**Tc00.1047053506831.40 3-hydroxy-3-methylglutaryl coenzyme A reductase in Trypanosoma cruzi**

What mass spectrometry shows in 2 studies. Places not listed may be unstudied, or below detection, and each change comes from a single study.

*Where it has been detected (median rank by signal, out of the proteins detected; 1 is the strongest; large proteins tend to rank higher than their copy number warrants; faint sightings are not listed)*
• amastigotes — rank 260 of 4700 (1 study)
• trypomastigotes — rank 310 of 3400 (1 study)
• epimastigotes — rank 530 of 7500 (1 study)
• cultured cells — rank 380 of 1900 (1 study)
• cultured cells — rank 450 of 1900 (1 study)